== glutamine--tRNA ligase (C4B63_26g206), Trypanosoma cruzi ==

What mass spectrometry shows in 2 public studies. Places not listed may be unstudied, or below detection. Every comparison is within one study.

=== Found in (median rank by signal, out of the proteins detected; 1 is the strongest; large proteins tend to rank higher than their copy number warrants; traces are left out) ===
cultured cells (Trypanosoma cruzi with Rattus norvegicus) — no. 1200 of 3100 (1 study)
cultured cells — no. 1400 of 3200 (1 study)

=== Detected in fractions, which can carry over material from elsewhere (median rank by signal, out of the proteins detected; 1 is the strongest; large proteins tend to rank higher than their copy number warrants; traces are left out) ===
cultured cells, soluble fraction — no. 330 of 2000 (1 study)

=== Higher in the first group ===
cell-derived trypomastigotes vs epimastigotes, in Trypanosoma cruzi Sylvio X10 cell culture-derived trypomastigotes from infected H9-C2 cardiomyocyte cultures vs Trypanosoma cruzi Sylvio X10 epimastigotes from axenic culture: 1.8x (n=4)